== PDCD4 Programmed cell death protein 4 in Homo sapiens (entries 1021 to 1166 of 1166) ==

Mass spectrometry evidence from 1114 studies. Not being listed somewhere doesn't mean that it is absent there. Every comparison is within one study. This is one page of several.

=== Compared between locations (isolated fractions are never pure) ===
• Homo sapiens CD4+ T cells; membrane/organelle fraction vs cytosol, resting cells: 3.8x lower (n=3)
• cortical brain tissue of healthy adult humans; isolated cerebral vessels vs bulk cortical tissue: 2.9x higher (n=4)
• microdissected layers of human developing neocortex; cortical plate vs ventricular zone: 3.8x lower (n=4, technical repeats)
• Homo sapiens; fibroblasts vs iPSCs: 2.1x higher (n=3)
• Homo sapiens; HepG2 cells vs PH5CH hepatocytes: 2.2x higher (n=3)
• Homo sapiens; HLE cells vs PH5CH hepatocytes: 1.5x lower (n=3)
• Homo sapiens; HT-29 cells vs iPSCs: 1.4x higher (n=3)
• Homo sapiens; HUVECs vs iPSCs: 2x higher (n=3)
• Homo sapiens; hiPS cells vs HEK293 cells, both carrying inducible KRAB-dCas9: 11x lower (n=3)
• extracellular vesicles from conditioned medium of human Jurkat cells; 100,000 g pellet vs 10,000 g pellet: 1.8x lower (n=3)
• Homo sapiens; KURAMOCHI vs OVSAHO cells: 2.4x lower (n=6)
• Homo sapiens; KURAMOCHI vs CAOV3 cells: 2.4x higher (n=6)
• sorted cells of the IDH1-mutant astrocytoma-derived line LGG275 after growth factor withdrawal; CD44-negative GLAST-negative oligodendrocyte-like cells vs CD44-positive GLAST-positive astrocyte-like cells: 2.2x higher (n=3)
• Homo sapiens; liver sinusoidal endothelial cells vs hepatocytes: 6.8x higher (n=3)
• Homo sapiens; monocytes vs CD8+ T cells: 4.1x lower (n=4)
• human neural stem cells; nucleus vs whole cell input: 2.3x lower (n=4)
• human neural stem cells; nucleus vs cytosol: 2.8x lower (n=4)
• Homo sapiens; hSYN1::dTomato+ neurons vs SOX2::EGFP+ progenitors at day 40: 3.5x lower (n=3)
• Homo sapiens; hSYN1::dTomato+ neurons vs SOX2::EGFP+ progenitors at day 60: 1.9x lower (n=3)
• Homo sapiens; hSYN1::dTomato+ neurons vs SOX2::EGFP+ progenitors at day 90: 1.6x lower (n=3)
• Homo sapiens; ductal organoids vs exocrine tissue: 5.1x lower (n=2)
• Homo sapiens; islets vs exocrine tissue, non-pregnant: 4.5x lower (n=6)
• Homo sapiens; stroma vs tumor epithelium: 3.3x lower (n=15)
• Homo sapiens; RKO cells vs iPSCs: 1.3x higher (n=3)
• Homo sapiens; fibroblast-like synoviocytes vs mesenchymal stromal cells: 2.2x higher (n=5)

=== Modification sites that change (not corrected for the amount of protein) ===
• K115 acetylation (Q53EL6): human HAP1 cells; MS-275 (3 µM, 24 h) vs untreated: 2.3x higher (n=3)
• K115 acetylation (Q53EL6): human HAP1 cells; HDAC3 knockout with catalytically inactive HDAC3 vs wild type: 1.8x lower (n=3)
• S313 phosphorylation (Q53EL6): human BT-474 cells; 10% serum (10 min) vs untreated: 2.6x higher (n=4)
• S313 phosphorylation (Q53EL6): human DLD-1 cells; 10% serum (10 min) vs untreated: 19x higher (n=4)
• S313 phosphorylation (Q53EL6): human HaCaT cells; 10% serum (10 min) vs untreated: 3.7x higher (n=4)
• S313 phosphorylation (Q53EL6): human ML-1 cells; 10% serum (10 min) vs untreated: 3.1x higher (n=4)
• S313 phosphorylation (Q53EL6): human skin-derived mast cells cultured from skin; SCF (8 min) vs untreated: 3.3x higher (n=3)
• S313 phosphorylation (Q53EL6): human skin-derived mast cells cultured from skin; SCF (30 min) vs untreated: 1.9x higher (n=3)
• S313 phosphorylation (Q53EL6): human skin-derived mast cells cultured from foreskin tissue; SCF (8 min) vs untreated: 3.3x higher (n=3)
• S313 phosphorylation (Q53EL6): human skin-derived mast cells cultured from foreskin tissue; SCF (30 min) vs untreated: 1.9x higher (n=3)
• S313 phosphorylation (Q53EL6): human SU-DHL-4 cells; additional 10% serum (10 min) vs untreated: 2.1x lower (n=4)
• S323 phosphorylation (Q53EL6): human BT-474 cells; 10% serum (10 min) vs untreated: 5.4x lower (n=4)
• S323 phosphorylation (Q53EL6): human HaCaT cells; 10% serum (10 min) vs untreated: 2x higher (n=4)
• S323 phosphorylation (Q53EL6): human ML-1 cells; 10% serum (10 min) vs untreated: 2.3x lower (n=4)
• S457 phosphorylation (Q53EL6): human 5637 bladder cancer cells; hypoxia and glucose deprivation vs normoxia and glucose-replete: quantified only in 5637 normoxia (n=3)
• S457 phosphorylation (Q53EL6): human 59M ovarian cancer cells; CT45 siRNA vs control siRNA, untreated: 1.8x lower (n=4)
• S457 phosphorylation (Q53EL6): human 59M ovarian cancer cells; CT45 siRNA vs control siRNA, carboplatin: 2.1x lower (n=4)
• S457 phosphorylation (Q53EL6): human coronary artery endothelial cells in culture; VEGFA (5 min) vs untreated: 2.9x higher (n=4)
• S457 phosphorylation (Q53EL6): human coronary artery endothelial cells in culture; VEGFA (15 min) vs untreated: 4.9x higher (n=4)
• S457 phosphorylation (Q53EL6): human DLD-1 cells; 10% serum (10 min) vs untreated: 2.5x higher (n=4)
• S457 phosphorylation (Q53EL6): human NCI-H358 lung cancer cells; MRTX1257 (72 h) vs DMSO: 1.6x higher (n=4)
• S457 phosphorylation (Q53EL6): human HaCaT cells; 10% serum (10 min) vs untreated: 5.6x higher (n=4)
• S457 phosphorylation (Q53EL6): human foreskin fibroblast HFF-1 cells; monkeypox virus infection (12 h) vs mock: 1.8x higher (n=5)
• S457 phosphorylation (Q53EL6): human HMEC-1 microvascular endothelial cells; cardiac progenitor cell EVs (30 min) vs PBS: 1.9x higher (n=3)
• S457 phosphorylation (Q53EL6): human Jurkat T cells; activation for 15 min vs unstimulated: 2x higher (n=3)
• S457 phosphorylation (Q53EL6): human MCF-7 breast cancer cells; FGF4 (1 h) vs untreated: 3.5x higher (n=3)
• S457 phosphorylation (Q53EL6): human MDA-MB-231 breast cancer cells; 500 nM HSND80 (24 h) vs DMSO: 2.5x higher (n=4)
• S457 phosphorylation (Q53EL6): human MIA PaCa-2 cells; 10% serum (10 min) vs untreated: 2.2x higher (n=4)
• S457 phosphorylation (Q53EL6): human ML-1 cells; 10% serum (10 min) vs untreated: 1.9x higher (n=4)
• S457 phosphorylation (Q53EL6): human OE19 oesophageal adenocarcinoma cells; lapatinib (24 h) vs DMSO: 1.6x higher (n=3)
• S457 phosphorylation (Q53EL6): human OVCAR5 ovarian cancer cells; cisplatin for 24 h vs untreated, V5-CT45 cells: 1.7x higher (n=4)
• S457 phosphorylation (Q53EL6): human retinal pigment epithelial cells; okadaic acid vs untreated: 1.3x lower (n=3)
• S457 phosphorylation (Q53EL6): human RMS559 rhabdomyosarcoma cells (FGFR4 V550L); LY2874455 (100 nM) vs FGF1 (100 ng/ml): 4.3x lower (n=3)
• S457 phosphorylation (Q53EL6): human RPE1 epithelial cells; DYRK1B-SFB overexpression (doxycycline, 36 h) vs DYRK1B control line: 1.5x higher (n=2)
• S457 phosphorylation (Q53EL6): human RPE-1 retinal pigment epithelial cells; DYRK1A(WT)-SFB overexpression vs parental: 1.4x lower (n=4)
• S457 phosphorylation (Q53EL6): differentiated human SGBS adipocytes at day 12; 2 µM rosiglitazone vs solvent control: 3x higher (n=4)
• S457 phosphorylation (Q53EL6): differentiated human SGBS adipocytes at day 12 vs human SGBS preadipocytes; differentiated adipocytes (solvent) vs preadipocytes: 3.4x lower (n=4)
• S457 phosphorylation (Q53EL6): human SH-SY5Y neuroblastoma cells, serum-starved for 4 h; insulin (10 nM, 15 min) vs unstimulated: 4.2x higher (n=5)
• S457 phosphorylation (Q53EL6): human SH-SY5Y neuroblastoma cells, serum-starved for 4 h; IGF-1 (10 nM, 15 min) vs unstimulated: 3.8x higher (n=6)
• S457 phosphorylation (Q53EL6): human SH-SY5Y neuroblastoma cells, serum-starved for 4 h; 1Ins analog (10 nM, 15 min) vs unstimulated: 4.5x higher (n=6)
• S457 phosphorylation (Q53EL6): human skin-derived mast cells cultured from skin; SCF (8 min) vs untreated: 5.5x higher (n=3)
• S457 phosphorylation (Q53EL6): human skin-derived mast cells cultured from skin; SCF (30 min) vs untreated: 8x higher (n=3)
• S457 phosphorylation (Q53EL6): human skin-derived mast cells cultured from foreskin tissue; SCF (8 min) vs untreated: 8.6x higher (n=3)
• S457 phosphorylation (Q53EL6): human skin-derived mast cells cultured from foreskin tissue; SCF (30 min) vs untreated: 8x higher (n=3)
• S457 phosphorylation (Q53EL6): human pluripotent stem cells differentiating into cerebral organoids; 4 days vs 0 min of differentiation: 1.9x higher (n=4)
• S457 phosphorylation (Q53EL6): human pluripotent stem cells differentiating into cerebral organoids; 8 days vs 0 min of differentiation: 2.6x higher (n=4)
• S457 phosphorylation (Q53EL6): human SW-480 colorectal adenocarcinoma cells; LB-100 (4 µM, 12 h) vs untreated: 2.2x higher (n=4)
• S457 phosphorylation (Q53EL6): human SW837 colorectal cancer cells; MRTX1257 (72 h) vs DMSO: 1.4x higher (n=4)
• S457 phosphorylation (Q53EL6): human T24 bladder cancer cells; hypoxia and glucose deprivation vs normoxia and glucose-replete: 4.4x lower (n=3)
• S457 phosphorylation (Q53EL6): human U2OS cells; longdaysin (10 µM, 48 h) vs DMSO: 1.5x higher (n=3)
• S67 phosphorylation (Q53EL6): human BL-2 Burkitt lymphoma cells; 30 min anti-IgM stimulation vs unstimulated, both with DMSO solvent: 1.4x higher (n=2)
• S67 phosphorylation (Q53EL6): human HCT116 cells; Salmonella infection (30 min) vs uninfected: 1.6x higher (n=3)
• S67 phosphorylation (Q53EL6): human HCT116 cells; Salmonella infection (2 h) vs uninfected: 2.3x higher (n=3)
• S67 and/or S71 phosphorylation (Q53EL6): human 59M ovarian cancer cells; CT45 siRNA vs control siRNA, untreated: 2.1x higher (n=4)
• S68 phosphorylation (Q53EL6): human NCI-H358 lung cancer cells; MRTX1257 (24 h) vs DMSO: 3.2x higher (n=4)
• S68 phosphorylation (Q53EL6): human MIA PaCa-2 pancreatic cancer cells; MRTX1257 (24 h) vs DMSO: 2.2x higher (n=4)
• S68 phosphorylation (Q53EL6): human SW837 colorectal cancer cells; MRTX1257 (24 h) vs DMSO: 2x higher (n=4)
• S68 phosphorylation (Q53EL6): human SW837 colorectal cancer cells; MRTX1257 (72 h) vs DMSO: 2.2x higher (n=4)
• S71 phosphorylation (Q53EL6): human BL-2 Burkitt lymphoma cells; 30 min anti-IgM stimulation vs unstimulated, both with DMSO solvent: 1.6x higher (n=2)
• S71 phosphorylation (Q53EL6): human HaCaT cells; 10% serum (10 min) vs untreated: 2.8x lower (n=4)
• S76 phosphorylation (Q53EL6): human 5637 bladder cancer cells; hypoxia and glucose deprivation vs normoxia and glucose-replete: quantified only in 5637 normoxia (n=3)
• S76 phosphorylation (Q53EL6): human 59M ovarian cancer cells; CT45 siRNA vs control siRNA, carboplatin: quantified only in siCtrl carboplatin (n=4)
• S76 phosphorylation (Q53EL6): human A549 cells; HBSS starvation (1 h) vs fed DMEM: 3.1x lower (n=6)
• S76 phosphorylation (Q53EL6): human A549 cells; rapamycin (1 h) vs untreated in DMEM: 4.7x lower (n=6)
• S76 phosphorylation (Q53EL6): human coronary artery endothelial cells in culture; VEGFA (15 min) vs untreated: quantified only in VEGFA 15 min (n=4)
• S76 phosphorylation (Q53EL6): human DLD-1 cells; 10% serum (10 min) vs untreated: 3.3x higher (n=4)
• S76 phosphorylation (Q53EL6): human HaCaT cells; 10% serum (10 min) vs untreated: 3.9x higher (n=4)
• S76 phosphorylation (Q53EL6): human HEK293 cells; MK2206 Akt inhibitor vs DMSO, both with IGF1: 1.7x lower (n=3)
• S76 phosphorylation (Q53EL6): human foreskin fibroblast HFF-1 cells; monkeypox virus infection (12 h) vs mock: 1.9x higher (n=5)
• S76 phosphorylation (Q53EL6): human foreskin fibroblast HFF-1 cells; monkeypox virus infection (24 h) vs mock: 2.2x higher (n=5)
• S76 phosphorylation (Q53EL6): human MCF-7 breast cancer cells; FGF4 (1 h) vs untreated: 4.4x higher (n=3)
• S76 phosphorylation (Q53EL6): human MIA PaCa-2 cells; 10% serum (10 min) vs untreated: 2.6x higher (n=4)
• S76 phosphorylation (Q53EL6): human ML-1 cells; 10% serum (10 min) vs untreated: 1.7x higher (n=4)
• S76 phosphorylation (Q53EL6): human OVCAR5 ovarian cancer cells; cisplatin for 24 h vs untreated, V5-CT45 cells: 2.1x higher (n=4)
• S76 phosphorylation (Q53EL6): human RPE-1 retinal pigment epithelial cells; DYRK1A(WT)-SFB overexpression vs parental: 1.8x lower (n=4)
• S76 phosphorylation (Q53EL6): human RPE-1 retinal pigment epithelial cells; kinase-dead DYRK1A(K188R)-SFB vs wild-type DYRK1A-SFB overexpression: 1.9x higher (n=4)
• S76 phosphorylation (Q53EL6): human SH-SY5Y neuroblastoma cells, serum-starved for 4 h; insulin (10 nM, 15 min) vs unstimulated: 5.1x higher (n=5)
• S76 phosphorylation (Q53EL6): human SH-SY5Y neuroblastoma cells, serum-starved for 4 h; IGF-1 (10 nM, 15 min) vs unstimulated: 2.6x higher (n=6)
• S76 phosphorylation (Q53EL6): human SH-SY5Y neuroblastoma cells, serum-starved for 4 h; 1Ins analog (10 nM, 15 min) vs unstimulated: 2.3x higher (n=6)
• S76 phosphorylation (Q53EL6): human skin-derived mast cells cultured from skin; SCF (8 min) vs untreated: 2x higher (n=3)
• S76 phosphorylation (Q53EL6): human skin-derived mast cells cultured from foreskin tissue; SCF (8 min) vs untreated: 2x higher (n=3)
• S76 phosphorylation (Q53EL6): human pluripotent stem cells differentiating into cerebral organoids; 1 day vs 0 min of differentiation: 1.3x higher (n=4)
• S76 phosphorylation (Q53EL6): human pluripotent stem cells differentiating into cerebral organoids; 4 days vs 0 min of differentiation: 2x higher (n=4)
• S76 phosphorylation (Q53EL6): human pluripotent stem cells differentiating into cerebral organoids; 8 days vs 0 min of differentiation: 2.9x higher (n=4)
• S76 phosphorylation (Q53EL6): human SU-DHL-4 cells; additional 10% serum (10 min) vs untreated: 2x higher (n=4)
• S76 phosphorylation (Q53EL6): human SW-480 colorectal adenocarcinoma cells; LB-100 (4 µM, 12 h) vs untreated: 1.7x higher (n=4)
• S76 phosphorylation (Q53EL6): human SW837 colorectal cancer cells; MRTX1257 (72 h) vs DMSO: 1.6x higher (n=4)
• S78 phosphorylation (Q53EL6): human BL-2 Burkitt lymphoma cells; rapamycin vs DMSO, both with anti-IgM: 2.6x lower (n=2)
• S78 phosphorylation (Q53EL6): human HCT116 cells; Salmonella infection (30 min) vs uninfected: 1.5x higher (n=3)
• S78 phosphorylation (Q53EL6): human MIA PaCa-2 pancreatic cancer cells; MRTX1257 (24 h) vs DMSO: 1.5x higher (n=4)
• S78 phosphorylation (Q53EL6): human OVCAR5 ovarian cancer cells; cisplatin for 24 h vs untreated, V5 control cells: quantified only in V5 cisplatin 24h (n=4)
• S78 phosphorylation (Q53EL6): human OVCAR5 ovarian cancer cells; cisplatin for 24 h vs untreated, V5-CT45 cells: quantified only in CT45 cisplatin 24h (n=4)
• S78 phosphorylation (Q53EL6): human SW837 colorectal cancer cells; MRTX1257 (72 h) vs DMSO: 1.5x higher (n=4)
• S80 phosphorylation (Q53EL6): human BL-2 Burkitt lymphoma cells; rapamycin vs DMSO, both with anti-IgM: 3.5x lower (n=2)
• S94 phosphorylation (Q53EL6): human 59M ovarian cancer cells; CT45 siRNA vs control siRNA, untreated: 1.8x lower (n=4)
• S94 phosphorylation (Q53EL6): human 59M ovarian cancer cells; CT45 siRNA vs control siRNA, carboplatin: 2.3x lower (n=4)
• S94 phosphorylation (Q53EL6): human A549-ACE2 cells; SARS-CoV-2 infection (24 h) vs mock: 2.5x lower (n=3)
• S94 phosphorylation (Q53EL6): FACS-sorted erythroid cells from in vitro differentiation of human CD34+ hematopoietic stem and progenitor cells; orthochromatic stage vs polychromatophilic stage: 3.3x lower (n=4)
• S94 phosphorylation (Q53EL6): human NCI-H358 lung cancer cells; MRTX1257 (24 h) vs DMSO: 2.9x higher (n=4)
• S94 phosphorylation (Q53EL6): human NCI-H358 lung cancer cells; MRTX1257 (72 h) vs DMSO: 2.4x higher (n=4)
• S94 phosphorylation (Q53EL6): human Jurkat T cells; activation for 6 h vs unstimulated: 1.9x lower (n=3)
• S94 phosphorylation (Q53EL6): human Jurkat T cells; activation for 18 h vs unstimulated: 1.9x lower (n=3)
• S94 phosphorylation (Q53EL6): human MDA-MB-231 breast cancer cells; 500 nM HSND80 (24 h) vs DMSO: 2.3x higher (n=4)
• S94 phosphorylation (Q53EL6): human MIA PaCa-2 pancreatic cancer cells; MRTX1257 (24 h) vs DMSO: 1.4x higher (n=4)
• S94 phosphorylation (Q53EL6): human OE19 oesophageal adenocarcinoma cells; lapatinib (24 h) vs DMSO: 2.7x higher (n=3)
• S94 phosphorylation (Q53EL6): human OVCAR-8 ovarian cancer cells; brigatinib (2.5 µM, 24 h) vs untreated: 2.9x higher (n=3)
• S94 phosphorylation (Q53EL6): human RPE1 epithelial cells; DYRK1B-SFB overexpression (doxycycline, 36 h) vs DYRK1B control line: 1.3x lower (n=2)
• S94 phosphorylation (Q53EL6): human RPE-1 retinal pigment epithelial cells; DYRK1A(WT)-SFB overexpression vs parental: 1.8x lower (n=4)
• S94 phosphorylation (Q53EL6): differentiated human SGBS adipocytes at day 12; 2 µM rosiglitazone vs solvent control: 25x higher (n=4)
• S94 phosphorylation (Q53EL6): differentiated human SGBS adipocytes at day 12 vs human SGBS preadipocytes; differentiated adipocytes (solvent) vs preadipocytes: 110x lower (n=4)
• S94 phosphorylation (Q53EL6): human pluripotent stem cells differentiating into cerebral organoids; 4 days vs 0 min of differentiation: 1.8x higher (n=4)
• S94 phosphorylation (Q53EL6): human pluripotent stem cells differentiating into cerebral organoids; 8 days vs 0 min of differentiation: 2.4x higher (n=4)
• S94 phosphorylation (Q53EL6): human SW837 colorectal cancer cells; MRTX1257 (24 h) vs DMSO: 3.1x higher (n=4)
• S94 phosphorylation (Q53EL6): human SW837 colorectal cancer cells; MRTX1257 (72 h) vs DMSO: 2.3x higher (n=4)
• S94 phosphorylation (Q53EL6): orthotopic xenograft tumours of human HPAF-II pancreatic cancer cells in NSG mice; ETC-159 (56 h) vs vehicle: 1.5x lower (n=5)
• T93 phosphorylation (Q53EL6): human BL-2 Burkitt lymphoma cells; rapamycin vs DMSO, both with anti-IgM: 1.8x higher (n=2)
• T93 phosphorylation (Q53EL6): human coronary artery endothelial cells in culture; VEGFA (25 ng/ml, 15 min) vs untreated: 19x higher (n=4)
• T93 phosphorylation (Q53EL6): human OVCAR-8 ovarian cancer cells; brigatinib (2.5 µM, 24 h) vs untreated: 3.2x higher (n=3)
• T93 phosphorylation (Q53EL6): human retinal pigment epithelial cells; okadaic acid vs untreated: 2.8x lower (n=3)
• T93 phosphorylation (Q53EL6): human pluripotent stem cells differentiating into cerebral organoids; 4 days vs 0 min of differentiation: 1.8x higher (n=4)
• T93 phosphorylation (Q53EL6): human pluripotent stem cells differentiating into cerebral organoids; 8 days vs 0 min of differentiation: 2.1x higher (n=4)